Title: Hsp20/alpha crystallin family protein, expressed (LOC_Os10g07200), Oryza sativa

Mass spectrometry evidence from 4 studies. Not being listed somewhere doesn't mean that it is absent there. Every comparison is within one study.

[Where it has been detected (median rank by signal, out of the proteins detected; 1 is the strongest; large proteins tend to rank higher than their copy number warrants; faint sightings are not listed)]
  leaf; #1000 of 4500 (2 studies, 690 to 1400)
  shoot (Oryza sativa with Rhizoctonia solani); #1600 of 4300 (1 study)
  shoot; #1700 of 4300 (1 study)
  seedling; #2800 of 4200 (1 study)